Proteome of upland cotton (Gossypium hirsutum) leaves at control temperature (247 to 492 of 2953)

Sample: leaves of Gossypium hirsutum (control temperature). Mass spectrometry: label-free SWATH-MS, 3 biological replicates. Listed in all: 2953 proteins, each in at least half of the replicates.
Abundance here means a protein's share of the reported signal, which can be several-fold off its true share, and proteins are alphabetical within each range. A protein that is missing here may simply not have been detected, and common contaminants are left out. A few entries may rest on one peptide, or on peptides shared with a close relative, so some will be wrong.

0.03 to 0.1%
A0A1U8JFG0; A0A1U8JTX0; A0A1U8K9I2; A0A1U8KBF7; A0A1U8KL46; A0A1U8LS48; A0A1U8MSU2; A0A1U8N6C2; A0A1U8NEF9; A0A1U8NH92; ARF1 (ADP-ribosylation factor); FER2 (Ferritin); GOX ((S)-2-hydroxy-acid oxidase); LOC107886002 (Triosephosphate isomerase, cytosolic); LOC107886441 (Chloroplast stem-loop binding protein of 41 kDa b, chloroplastic); LOC107887231 (Probable calcium-binding protein CML27); LOC107888555 (Chaperone protein ClpB3, chloroplastic); LOC107889155 (Elongation factor 1-beta 2); LOC107889220 (Thioredoxin-like protein Clot); LOC107891077 (uracil phosphoribosyltransferase); LOC107891439 (RNA-binding protein Y14); LOC107893116 (Large ribosomal subunit protein uL3c); LOC107893427 (40S ribosomal protein S12); LOC107895045 (Large ribosomal subunit protein uL6c); LOC107896771 (Stromal 70 kDa heat shock-related protein, chloroplastic); LOC107896860 (U2 small nuclear ribonucleoprotein A); LOC107897861 (Glutaredoxin-C4).
LOC107898498 (60S ribosomal protein L4); LOC107898584 (Triosephosphate isomerase, chloroplastic); LOC107898889 (3-isopropylmalate dehydratase); LOC107898984 (glycine--tRNA ligase); LOC107899179 (GDSL esterase/lipase LTL1); LOC107899349 (Universal stress protein PHOS32); LOC107899569 (Probable ATP synthase 24 kDa subunit, mitochondrial); LOC107901061 (Thiol protease aleurain isoform X1); LOC107902028 (NADH dehydrogenase [ubiquinone] 1 beta subcomplex subunit 9); LOC107902047 (Calmodulin-7); LOC107902197 (Sulfotransferase); LOC107903476 (GrpE protein homolog); LOC107904383 (Prefoldin subunit 1); LOC107904452 (superoxide dismutase); LOC107904961 (26S protease regulatory subunit S10B homolog B); LOC107905057 (14-3-3-like protein B); LOC107905338 (Adenylosuccinate synthetase, chloroplastic); LOC107905417 (Deoxyuridine 5'-triphosphate nucleotidohydrolase); LOC107906014 (Photosystem I reaction center subunit III); LOC107906745 (Lipoxygenase); LOC107907357 (GDSL esterase/lipase At1g29660); LOC107909031 (Porphobilinogen deaminase, chloroplastic); LOC107909453 (Ribosome-binding factor PSRP1, chloroplastic); LOC107909666 (2-methylene-furan-3-one reductase); LOC107909695 (Glutamate--glyoxylate aminotransferase 2); LOC107909829 (Thioredoxin O1, mitochondrial); LOC107913663 (glutathione transferase).
LOC107913961 (Large ribosomal subunit protein uL18c); LOC107914045 (Dihydrolipoamide acetyltransferase component of pyruvate dehydrogenase complex); LOC107914520 (23 kDa subunit of oxygen evolving system of photosystem II); LOC107914737 (Glycine-rich RNA-binding protein 2, mitochondrial); LOC107917962 (Catalase); LOC107918076 (Cysteine proteinase RD21A); LOC107918501 (PsbP domain-containing protein 6, chloroplastic); LOC107918812 (Photosynthetic NDH subunit of lumenal location 2, chloroplastic); LOC107919478 (LOW QUALITY PROTEIN: heat shock cognate protein 80); LOC107919979 (Fructose-bisphosphate aldolase); LOC107920151 (Alpha-xylosidase 1); LOC107920217 (Single-stranded DNA-binding protein WHY1, chloroplastic isoform X3); LOC107920707 (Acyl carrier protein); LOC107921158 (adenylate kinase); LOC107922027 (Ribosomal RNA small subunit methyltransferase G-like); LOC107922096 (Phosphoglycerate kinase); LOC107922138 (Non-specific lipid transfer protein GPI-anchored 1); LOC107922286 (PsbP domain-containing protein 3, chloroplastic); LOC107922459 (Glyceraldehyde-3-phosphate dehydrogenase); LOC107922743 (peptidylprolyl isomerase); LOC107923172 (CDGSH iron-sulfur domain-containing protein NEET); LOC107924091 (Glutathione reductase); LOC107924128 (60S ribosomal protein L14-2); LOC107924275 (Thylakoid lumenal 17.9 kDa protein, chloroplastic isoform X2); LOC107924412 (Cysteine synthase); LOC107924457 (NADH dehydrogenase [ubiquinone] 1 alpha subcomplex subunit 9, mitochondrial); LOC107924701 (Large ribosomal subunit protein uL11c).
LOC107925660 (monodehydroascorbate reductase (NADH)); LOC107926034 (40S ribosomal protein S17); LOC107926830 (ribose-5-phosphate isomerase); LOC107926855 (Heat shock factor-binding protein); LOC107927254 (RNA helicase); LOC107927792 (Endo-1,31,4-beta-D-glucanase isoform X1); LOC107928203 (60S acidic ribosomal protein P2A); LOC107928882 (RNA helicase); LOC107928971 (Probable prefoldin subunit 5); LOC107929839 (16 kDa subunit of oxygen evolving system of photosystem II); LOC107929855 (Glutamyl-tRNA(Gln) amidotransferase subunit C, chloroplastic/mitochondrial); LOC107930062 (Anthocyanidin synthase); LOC107930297 (Protein LHCP TRANSLOCATION DEFECT); LOC107930742 (Probable prefoldin subunit 2); LOC107930935 (26S protease regulatory subunit 6A homolog); LOC107931696 (Thylakoid lumenal protein TL20.3, chloroplastic); LOC107931936 (Cytochrome b-c1 complex subunit 6); LOC107932167 (inorganic diphosphatase); LOC107932513 (60S acidic ribosomal protein P2B); LOC107933394 (Non-specific lipid transfer protein GPI-anchored 1); LOC107934145 (Cyclase-like protein 2); LOC107934796 (ATP synthase subunit O, mitochondrial); LOC107935447 (Peptidyl-prolyl cis-trans isomerase E); LOC107936251 (60S ribosomal protein L14-1); LOC107936325 (Glutaredoxin-dependent peroxiredoxin); LOC107936466 (Heat shock protein 90-5, chloroplastic isoform X1); LOC107936510 (Fatty-acid-binding protein 1).
LOC107936909 (Prefoldin subunit 4); LOC107937272 (Chloroplastic import inner membrane translocase subunit HP30-2); LOC107939013 (alcohol dehydrogenase); LOC107940137 (29 kDa ribonucleoprotein A, chloroplastic); LOC107941785 (60S ribosomal protein L34-1); LOC107941848 (60S ribosomal protein L23A-like); LOC107942844 (CCT-theta); LOC107942897 (Glycine-rich RNA-binding protein); LOC107943271 (40S ribosomal protein S17); LOC107943632 (Mitochondrial import inner membrane translocase subunit); LOC107944541 (4-hydroxy-4-methyl-2-oxoglutarate aldolase); LOC107944889 (Gamma carbonic anhydrase-like 1, mitochondrial); LOC107945152 (ATP-dependent Clp protease proteolytic subunit); LOC107945525 (PLAT domain-containing protein 3 isoform X1); LOC107945707 (Mitochondrial outer membrane protein porin 2); LOC107946874 (E2 ubiquitin-conjugating enzyme); LOC107946968 (ATP-dependent Clp protease proteolytic subunit); LOC107947132 (glycerate dehydrogenase); LOC107948560 (thioredoxin-dependent peroxiredoxin); LOC107948994 (Protein THYLAKOID FORMATION1, chloroplastic); LOC107949073 (50S ribosomal protein L12, chloroplastic); LOC107950394 (inositol-3-phosphate synthase); LOC107950454 (Chaperone protein dnaJ A6, chloroplastic); LOC107950584 (Protein BOLA2-like); LOC107951081 (Proteasome subunit alpha type); LOC107951361 (Membrane-associated 30 kDa protein, chloroplastic); LOC107951411 (Aspartyl protease AED3).
LOC107952215 (Histone H2A); LOC107952737 (Photosystem II reaction center Psb28 protein); LOC107953509 (Chlorophyll a-b binding protein, chloroplastic); LOC107954224 (Protein PLASTID TRANSCRIPTIONALLY ACTIVE 16, chloroplastic); LOC107954724 (60S ribosomal protein L5); LOC107955607 (E2 ubiquitin-conjugating enzyme); LOC107957777 (14-3-3-like protein); LOC107958044 (26S proteasome non-ATPase regulatory subunit 7 homolog A); LOC107958155 (Probable isoaspartyl peptidase/L-asparaginase 2); LOC107958718 (arginine--tRNA ligase); LOC107958825 (Eukaryotic translation initiation factor 3 subunit K); LOC107958855 (17.3 kDa class II heat shock protein); LOC107959027 (60S ribosomal protein L12-3); LOC107959356 (Ribosomal protein); LOC107959519 (Uncharacterized protein); LOC107961637 (20 kDa chaperonin, chloroplastic isoform X1); LOC107961868 (Acyl carrier protein); LOC107962707 (Acid phosphatase 1); LOC107962783 (4-hydroxy-3-methylbut-2-en-1-yl diphosphate synthase (Ferredoxin), chloroplastic isoform X2); LOC107962788 (Eukaryotic translation initiation factor 3 subunit I); LOC107962876 (Glycine cleavage system P protein); LOC107963588 (Acyl-CoA-binding protein-like isoform X1); LOC107963795 (Puromycin-sensitive aminopeptidase); LOC107963870 (Protein disulfide-isomerase); nad9 (NADH dehydrogenase [ubiquinone] iron-sulfur protein 3); petA (Cytochrome f); VATE (V-type proton ATPase subunit E).
ycf3 (Photosystem I assembly protein Ycf3).

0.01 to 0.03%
A0A1U8HID4; A0A1U8L3R4; A0A1U8N4S6; ADF2 (Actin depolymerizing factor 2); atp1 (ATP synthase subunit alpha); B5LXY0 (Trans-cinnamate 4-monooxygenase); C6GFP5 (ATP synthase subunit delta', mitochondrial); D2D324 (Isocitrate dehydrogenase [NADP]); LMWHSP6 (17.6 kDa class I heat shock protein 2-like); LMWHSP7 (17.3 kDa class I heat shock protein-like); LOC107889268 (Protein groES).
LOC107890591 (Chaperonin CPN60-2, mitochondrial); LOC107890779 (Thylakoid lumenal 17.4 kDa protein, chloroplastic); LOC107894283 (40S ribosomal protein S16-like); LOC107895143 (40S ribosomal protein S19-3); LOC107896231 (Chaperonin 60 subunit beta 2, chloroplastic isoform X1); LOC107896899 (Shikimate O-hydroxycinnamoyltransferase); LOC107898859 (Glutamine synthetase); LOC107900663 ((+)-lariciresinol reductase); LOC107903835 (Obg-like ATPase 1); LOC107905303 (Phenylalanine ammonia-lyase); LOC107908578 (LL-diaminopimelate aminotransferase, chloroplastic isoform X2).
LOC107908697 (Complex III subunit 9); LOC107909843 (Uncharacterized protein LOC107909843); LOC107910378 (Proteasome subunit beta); LOC107910684 (Small nuclear ribonucleoprotein Sm D3); LOC107911628 (Ras-related protein Rab11A); LOC107912053 (Peroxidase); LOC107912810 (Naringenin,2-oxoglutarate 3-dioxygenase); LOC107913432 (Gamma carbonic anhydrase-like 1, mitochondrial); LOC107913684 (Bifunctional aspartate aminotransferase and glutamate/aspartate-prephenate aminotransferase); LOC107914601 (Acyl-[acyl-carrier-protein] desaturase); LOC107915439 (coproporphyrinogen oxidase).
LOC107915457 (40S ribosomal protein S27); LOC107916706 (Triosephosphate isomerase, chloroplastic isoform X1); LOC107917786 (50S ribosomal protein L24, chloroplastic); LOC107918537 (40S ribosomal protein S24); LOC107922073 (ATP-dependent zinc metalloprotease FTSH, chloroplastic); LOC107922438 (60S ribosomal protein L21-1); LOC107922460 (Localized to the inner membrane of the chloroplast-like); LOC107923103 (Photosystem II 22 kDa protein, chloroplastic); LOC107924144 (Acetyl-CoA acetyltransferase, cytosolic 1); LOC107924637 (Glycine cleavage system H protein); LOC107925701 (cysteine-S-conjugate beta-lyase).
LOC107926550 (Alpha-soluble NSF attachment protein); LOC107926896 (small monomeric GTPase); LOC107926947 (fructose-bisphosphate aldolase); LOC107927269 (60S ribosomal protein L18-2); LOC107927492 (2-alkenal reductase (NADP(+)-dependent)); LOC107927982 (L-ascorbate peroxidase); LOC107927986 (EF-hand domain-containing protein); LOC107930277 (Protein BOBBER 1); LOC107931676 (CBS domain-containing protein CBSX1, chloroplastic isoform X2); LOC107932587 (60S ribosomal protein L26-1); LOC107932784 (aspartate carbamoyltransferase).
LOC107933120 (Protein tas); LOC107933689 (Glycine cleavage system H protein); LOC107936995 (NADP-dependent D-sorbitol-6-phosphate dehydrogenase-like); LOC107938864 (LL-diaminopimelate aminotransferase, chloroplastic isoform X1); LOC107940975 (COP9 signalosome complex subunit 8); LOC107944500 (adenine phosphoribosyltransferase); LOC107945122 (Proline iminopeptidase); LOC107945797 (3-dehydroquinate synthase); LOC107945811 (Fructose-bisphosphate aldolase); LOC107946174 (ADP/ATP translocase); LOC107946222 (Uncharacterized protein At4g28440).
LOC107947223 (LOW QUALITY PROTEIN: probable mannitol dehydrogenase); LOC107948223 (Pyrophosphate--fructose 6-phosphate 1-phosphotransferase subunit alpha); LOC107949601 (glutamate-1-semialdehyde 2,1-aminomutase); LOC107950214 (DNA sliding clamp PCNA); LOC107951102 (DNA repair RAD52-like protein 1, mitochondrial); LOC107952135 (Glycine-rich RNA-binding protein GRP1A); LOC107953238 (60S ribosomal protein L7-4); LOC107953894 (Aminopeptidase); LOC107953985 (Chloroplast envelope quinone oxidoreductase homolog); LOC107954487 (Aspartyl protease family protein 2); LOC107955124 (23.6 kDa heat shock protein, mitochondrial isoform X2).
LOC107955720 (GDSL esterase/lipase At2g04570 isoform X1); LOC107958483 (Uncharacterized protein); LOC107959378 (60S acidic ribosomal protein P2-1); LOC107959679 (V-type proton ATPase subunit D-like); LOC107962865 (Serine hydroxymethyltransferase); PME2 (Pectinesterase).